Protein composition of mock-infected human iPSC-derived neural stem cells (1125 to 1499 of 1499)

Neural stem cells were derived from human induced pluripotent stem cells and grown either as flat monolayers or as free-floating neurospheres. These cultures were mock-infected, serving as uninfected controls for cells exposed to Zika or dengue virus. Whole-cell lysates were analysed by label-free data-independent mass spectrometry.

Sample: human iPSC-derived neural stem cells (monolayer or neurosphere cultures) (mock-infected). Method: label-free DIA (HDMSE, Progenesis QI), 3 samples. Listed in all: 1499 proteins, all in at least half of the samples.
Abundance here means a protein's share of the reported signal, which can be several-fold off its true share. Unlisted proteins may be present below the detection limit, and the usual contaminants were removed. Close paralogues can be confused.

Gene	Protein id	Amount (ppm)	Seen in
TIPRL	O75663	73	3/3
COX4I1	P13073	73	3/3
TCEAL3	Q969E4	73	3/3
TAGLN2	P37802	72	3/3
PIN1	Q13526	72	3/3
CALHM5	Q8N5C1	72	3/3
EIF2S3	P41091	72	3/3
DPY30	Q9C005	72	3/3
XIRP2	A4UGR9	71	3/3
GSTM1	P09488	70	3/3
MRPL40	Q9NQ50	70	3/3
NELFB	Q8WX92	69	3/3
TRPV5	Q9NQA5	69	3/3
TXNDC17	Q9BRA2	69	3/3
VAMP3/VAMP2	Q15836	69	3/3
DHCR24	Q15392	69	3/3
CDC5L	Q99459	68	3/3
RAB3D/RAB3A	O95716	68	3/3
LPCAT1	Q8NF37	67	3/3
PSMB7	Q99436	67	3/3
PGAM4	Q8N0Y7	67	3/3
NMD3	Q96D46	67	3/3
PTTG1IP	P53801	67	3/3
SMPD3	Q9NY59	67	3/3
NAGLU	P54802	67	3/3
ARF4	P18085	66	3/3
TNXB	P22105	66	3/3
ACTL6B	O94805	66	3/3
ST13P4	Q8IZP2	66	3/3
SPOCK1	Q08629	66	3/3
ADD1	P35611	66	3/3
CPSF7	Q8N684	65	3/3
COPS3	Q9UNS2	65	3/3
CAD	P27708	65	3/3
RAD1	O60671	64	3/3
PPP1R7	Q15435	64	3/3
TUBA4B	Q9H853	64	3/3
U2AF1	Q01081	64	3/3
DNAJA1	P31689	64	3/3
RBMXL3	Q8N7X1	63	3/3
GPSM2	P81274	63	3/3
TIMM44	O43615	63	3/3
SRPRB	Q9Y5M8	62	3/3
RNPS1	Q15287	62	3/3
MSI2	Q96DH6	62	3/3
GFAP	P14136	62	3/3
AGBL4	Q5VU57	61	3/3
STXBP2	Q15833	61	3/3
CRNN	Q9UBG3	61	3/3
ACTN3	Q08043	61	3/3
TIMM8B	Q9Y5J9	61	3/3
DCTN1	Q14203	60	3/3
SDHA	P31040	58	3/3
CNTNAP4	Q9C0A0	58	3/3
SF3A2	Q15428	58	3/3
PPM1G	O15355	58	3/3
AP1G1	O43747	58	3/3
HSPA1L	P34931	57	3/3
NAE1	Q13564	57	3/3
SF3B6	Q9Y3B4	57	3/3
MAP3K10	Q02779	56	3/3
THRAP3	Q9Y2W1	56	3/3
AGPAT1	Q99943	56	3/3
ACTR3B	Q9P1U1	56	3/3
PRCP	P42785	56	3/3
AP5B1	Q2VPB7	56	3/3
PGK2	P07205	56	3/3
RFC2	P35250	56	3/3
RPL37A/RPL37AP8	P61513	55	3/3
RBM8A	Q9Y5S9	55	3/3
COPE	O14579	55	3/3
FUBP3	Q96I24	55	3/3
ATP13A4	Q4VNC1	55	3/3
RAB15	P59190	54	3/3
PPP2R5E	Q16537	54	3/3
APEH	P13798	54	3/3
NDUFV1	P49821	54	3/3
DDT/DDTL	P30046	54	3/3
DRG1	Q9Y295	54	3/3
LMAN1	P49257	53	3/3
RPL3L	Q92901	53	3/3
ITGB1	P05556	53	3/3
PHF6	Q8IWS0	53	3/3
OXSR1	O95747	53	3/3
MLYCD	O95822	52	3/3
CCDC136	Q96JN2	52	3/3
RAB4B	P61018	52	3/3
COPG2	Q9UBF2	52	3/3
ISOC2	Q96AB3	51	3/3
GLG1	Q92896	51	3/3
TPM2	P07951	51	3/3
UGP2	Q16851	51	3/3
HDLBP	Q00341	51	3/3
ZNF844	Q08AG5	51	3/3
UPF1	Q92900	51	3/3
CNTN4	Q8IWV2	51	3/3
PDHA1	P08559	50	3/3
TSN	Q15631	50	3/3
ENAH	Q8N8S7	50	3/3
UBE2V2	Q15819	50	3/3
TPT1	P13693	50	3/3
ZNF878	C9JN71	50	3/3
NSDHL	Q15738	50	3/3
NBPF6/NBPF4	Q5VWK0	50	3/3
PAPSS1	O43252	49	3/3
USP10	Q14694	49	2/3
RALYL	Q86SE5	49	3/3
TIMM13	Q9Y5L4	49	3/3
EIF3L	Q9Y262	48	3/3
NLRP7	Q8WX94	48	3/3
AP2B1	P63010	48	3/3
MAGOH/MAGOHB	P61326	47	3/3
CSDE1	O75534	47	3/3
LSM7	Q9UK45	47	3/3
DEUP1	Q05D60	47	3/3
DAPK3	O43293	46	3/3
ABCB6	Q9NP58	46	3/3
GNB2	P62879	46	3/3
USP14	P54578	45	3/3
CNGA3	Q16281	45	3/3
AOC2	O75106	44	3/3
CDK14	O94921	44	3/3
FBXL19	Q6PCT2	44	3/3
MTBP	Q96DY7	44	3/3
ARPC1A	Q92747	44	3/3
SSR4	P51571	44	3/3
TXNDC12	O95881	44	3/3
UBQLN1	Q9UMX0	43	3/3
GOT1	P17174	43	3/3
TMSB15A/TMSB15B	P0CG34	43	3/3
NOSIP	Q9Y314	43	3/3
PROX2	Q3B8N5	43	3/3
TTLL12	Q14166	43	3/3
EIF4G3	O43432	43	3/3
GORASP2	Q9H8Y8	43	3/3
TCEA1	P23193	43	3/3
LARP7	Q4G0J3	43	3/3
WDR87	Q6ZQQ6	43	3/3
LGALS4	P56470	43	3/3
LSM3	P62310	42	3/3
HAT1	O14929	42	3/3
COPG1	Q9Y678	42	3/3
GM2A	P17900	42	3/3
MEOX2	P50222	42	3/3
RAB12	Q6IQ22	41	3/3
SLIRP	Q9GZT3	41	3/3
ROBO1	Q9Y6N7	41	3/3
KPNA4	O00629	40	3/3
RPL34	P49207	40	3/3
ASL	P04424	40	3/3
SNX32	Q86XE0	40	3/3
ANKMY1	Q9P2S6	39	3/3
KIF5C	O60282	39	3/3
TFG	Q92734	39	3/3
NSFL1C	Q9UNZ2	39	3/3
KRT7	P08729	38	3/3
EPHB4	P54760	38	2/3
DCLK1	O15075	38	3/3
SRSF5	Q13243	38	3/3
TEX15	Q9BXT5	37	3/3
GPS1	Q13098	37	3/3
POLR2C	P19387	37	3/3
OGDH	Q02218	37	3/3
MAP2K2	P36507	37	3/3
TMED9/TMED4	Q9BVK6	37	3/3
LLGL1	Q15334	37	3/3
RHOC	P08134	36	3/3
GGCT	O75223	36	3/3
KLB	Q86Z14	36	3/3
TUBAL3	A6NHL2	36	3/3
SRSF11	Q05519	36	3/3
ZC3H11B	A0A1B0GTU1	36	3/3
ERLIN1	O75477	35	3/3
VPS26A	O75436	35	3/3
PPP1R3B	Q86XI6	35	3/3
ALDH1B1	P30837	35	3/3
SCFD2	Q8WU76	35	3/3
HSP90AB4P	Q58FF6	34	3/3
PPIL1	Q9Y3C6	34	3/3
RANBP3	Q9H6Z4	34	3/3
ACOX3	O15254	34	3/3
CDS2	O95674	34	3/3
CFL2	Q9Y281	34	3/3
DBNL	Q9UJU6	33	3/3
NUBP2	Q9Y5Y2	33	3/3
MOGS	Q13724	33	3/3
RPS4Y2	Q8TD47	33	3/3
PLD3	Q8IV08	33	3/3
CIRBP	Q14011	32	3/3
SRP19	P09132	32	3/3
SLC25A13	Q9UJS0	31	3/3
DES	P17661	31	3/3
NLRP8	Q86W28	31	3/3
RILP	Q96NA2	31	3/3
CDC73	Q6P1J9	31	3/3
RALB	P11234	31	3/3
ECH1	Q13011	30	3/3
EIF2A	Q9BY44	30	3/3
ATP6V1B2/ATP6V1B1	P21281	30	3/3
RAB4A	P20338	30	3/3
RBMXL1	Q96E39	30	3/3
FANCA	O15360	30	3/3
SH3KBP1	Q96B97	30	3/3
COPS2	P61201	30	3/3
RBMXL2	O75526	29	3/3
GRHPR	Q9UBQ7	29	3/3
PSMA3	P25788	29	3/3
LUC7L2	Q9Y383	29	3/3
KPNA3	O00505	29	2/3
POTEE/POTEF	Q6S8J3	29	3/3
SLC25A24	Q6NUK1	29	3/3
DAG1	Q14118	29	3/3
KIF2A	O00139	29	2/3
CHD4	Q14839	29	3/3
KLC1	Q07866	29	3/3
PPARD	Q03181	28	2/3
XPO5	Q9HAV4	28	3/3
GLUD2	P49448	28	3/3
SNRPB2	P08579	28	3/3
GSTM2	P28161	28	3/3
DCX	O43602	27	3/3
AP2A1	O95782	27	3/3
PYGL	P06737	27	3/3
H1-0	P07305	27	3/3
DLAT	P10515	27	3/3
CCDC88A	Q3V6T2	27	3/3
AK2	P54819	27	3/3
HDHD3	Q9BSH5	26	3/3
RAP1GAP	P47736	26	3/3
EIF3D	O15371	26	3/3
RAB18	Q9NP72	26	3/3
MAPK1	P28482	26	3/3
SAR1B	Q9Y6B6	25	3/3
NDRG3	Q9UGV2	25	3/3
GNAT3	A8MTJ3	25	3/3
MAP2K4	P45985	24	3/3
TMEM131L	A2VDJ0	24	3/3
TRPM4	Q8TD43	24	3/3
TIA1	P31483	24	3/3
RAB3C	Q96E17	24	3/3
ALYREF	Q86V81	23	3/3
C12orf57	Q99622	23	3/3
ANP32E	Q9BTT0	23	3/3
LRRC40	Q9H9A6	23	3/3
SLC25A5	P05141	23	3/3
ABAT	P80404	23	3/3
RAB37	Q96AX2	23	3/3
TASOR2	Q5VWN6	23	3/3
FYCO1	Q9BQS8	23	3/3
MICB	Q29980	22	3/3
PXDC1	Q5TGL8	22	3/3
TOP1	P11387	22	3/3
RAB11A/RAB11B	P62491	21	3/3
PPP2R2B	Q00005	21	3/3
GNB4	Q9HAV0	21	3/3
ACADM	P11310	21	3/3
RNF2	Q99496	20	3/3
RIC8A	Q9NPQ8	20	3/3
CCDC57	Q2TAC2	20	3/3
HMGB1P1	B2RPK0	20	3/3
PRAF2	O60831	20	3/3
BTAF1	O14981	20	3/3
GRN	P28799	20	3/3
GSDMC	Q9BYG8	19	3/3
CDC42BPB/METTL15	Q9Y5S2	19	3/3
SPEN	Q96T58	19	3/3
TRMT1L	Q7Z2T5	19	3/3
PREX2	Q70Z35	19	3/3
ASAP2	O43150	19	3/3
DARS2	Q6PI48	19	3/3
TRAF5	O00463	19	3/3
PANK2	Q9BZ23	19	3/3
FAM209B	Q5JX69	18	3/3
CASP8AP2	Q9UKL3	18	3/3
STK38L	Q9Y2H1	18	3/3
RAD51B	O15315	18	3/3
PUS7	Q96PZ0	18	3/3
TBC1D25	Q3MII6	18	3/3
DCAF7	P61962	18	3/3
ADRM1	Q16186	17	3/3
ERVK-10	P10266	17	3/3
PDAP1	Q13442	17	2/3
NBEA	Q8NFP9	17	3/3
DPYS	Q14117	17	3/3
PPP2R2D	Q66LE6	16	3/3
GNA13	Q14344	16	3/3
SPAG1/STUB1	Q07617	16	3/3
PCK2	Q16822	16	3/3
H1-4	P10412	16	3/3
CEP170P1	Q96L14	16	3/3
GRK3	P35626	16	3/3
MTAP	Q13126	16	3/3
HSPA2	P54652	15	3/3
HS6ST1	O60243	15	3/3
FARP2	O94887	15	3/3
LRRN1	Q6UXK5	15	3/3
GLCE	O94923	15	3/3
SEPTIN11	Q9NVA2	15	3/3
USP34	Q70CQ2	14	3/3
RRM2	P31350	14	3/3
RPL35A	P18077	14	3/3
RAB13	P51153	13	3/3
ZNF428	Q96B54	13	3/3
SEC11A	P67812	13	3/3
MAP2K1	Q02750	13	3/3
FGFBP3	Q8TAT2	13	2/3
CDK2	P24941	12	3/3
CYC1	P08574	12	3/3
ACTA2/ACTG2	P62736	12	3/3
FKBP3	Q00688	12	3/3
AP3B2	Q13367	12	3/3
HGH1	Q9BTY7	12	3/3
MX2	P20592	12	3/3
PPP4R2	Q9NY27	12	3/3
ACO1	P21399	12	3/3
PDHB	P11177	12	2/3
RPS27A	P62979	11	3/3
PDGFRB	P09619	11	2/3
MAP1A	P78559	11	3/3
DEPDC1B	Q8WUY9	11	3/3
RSAD2	Q8WXG1	11	3/3
DNAJC7	Q99615	11	3/3
MAT1A	Q00266	11	3/3
LDHA	P00338	11	3/3
KPNA1	P52294	11	3/3
PCBP4	P57723	11	3/3
PFDN5	Q99471	11	3/3
AKR7A2/AKR7L	O43488	10	3/3
PHF5A	Q7RTV0	10	2/3
FLNC	Q14315	10	3/3
CCDC92	Q53HC0	10	3/3
TMOD3	Q9NYL9	9.8	3/3
UBQLN2	Q9UHD9	9.6	3/3
GLB1L3	Q8NCI6	9.3	3/3
PGRMC2	O15173	8.8	3/3
ARL8B	Q9NVJ2	8	3/3
NOSTRIN	Q8IVI9	8	3/3
RPS4Y1	P22090	6.8	3/3
PROB1	E7EW31	6.7	3/3
RPS6KA5	O75582	6.6	3/3
HNRNPLL	Q8WVV9	6.1	3/3
CALCOCO1	Q9P1Z2	5.9	3/3
NEFL	P07196	5.8	3/3
PDGFRA	P16234	5.6	3/3
LHX2	P50458	5.5	3/3
FAM90A1	Q86YD7	5.5	3/3
HSDL1	Q3SXM5	5.3	3/3
DDX3Y	O15523	5.2	3/3
POLR2E	P19388	5.2	2/3
ERMN	Q8TAM6	5	3/3
FARSB	Q9NSD9	5	3/3
EIF1AX/EIF1AY	P47813	4.8	3/3
H2BC20P/H2BC19P	Q6DN03	4.8	3/3
LRRC23	Q53EV4	4.3	3/3
PPP5C	P53041	4.2	3/3
EML2	O95834	4.1	3/3
HPCAL1/NCALD	P37235	4	3/3
IL1RL1	Q01638	3.9	3/3
RALA	P11233	3.3	3/3
PHF10	Q8WUB8	3.2	3/3
RAB19	A4D1S5	3.2	2/3
NHERF4	Q86UT5	2.9	2/3
APOL4	Q9BPW4	2.8	3/3
EDF1	O60869	2.7	3/3
FGFR4/FGFR1	P22455	2.4	3/3
TDRD6	O60522	2.2	3/3
CAMK2A	Q9UQM7	2.1	3/3
VWA3B	Q502W6	2	3/3
SUGP2	Q8IX01	1.8	3/3
SRSF6	Q13247	1.8	3/3
NCSTN	Q92542	1.8	3/3
NPEPPSL1	A6NEC2	1.6	3/3
ILVBL	A1L0T0	0.97	3/3
CRLF3	Q8IUI8	0.89	3/3
IFITM3/IFITM1/IFITM2	Q01628	0.14	2/3